MASP1 Mannan-binding lectin serine protease 1, Macaca mulatta

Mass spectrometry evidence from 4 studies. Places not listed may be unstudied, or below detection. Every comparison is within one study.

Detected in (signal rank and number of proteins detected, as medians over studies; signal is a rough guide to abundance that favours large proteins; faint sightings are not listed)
cerebrospinal fluid: rank 450 of 750 (1 study)
liver: rank 3200 of 4900 (1 study)
aortic arch: rank 3300 of 4800 (1 study)
thyroid gland: rank 3400 of 5000 (1 study)
kidney: rank 4100 of 5900 (1 study)

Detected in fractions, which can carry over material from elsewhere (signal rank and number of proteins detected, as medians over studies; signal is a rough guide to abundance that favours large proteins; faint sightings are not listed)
blood plasma, depleted of abundant proteins: rank 83 of 300 (1 study)
amniotic fluid, depleted of abundant proteins: rank 220 of 1300 (1 study)

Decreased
gestation day 110 vs day 85 — albumin-depleted amniotic fluid from pregnant rhesus macaques — 3.6× (n=7)
gestation day 135 vs day 85 — albumin-depleted amniotic fluid from pregnant rhesus macaques — 4.2× (n=7)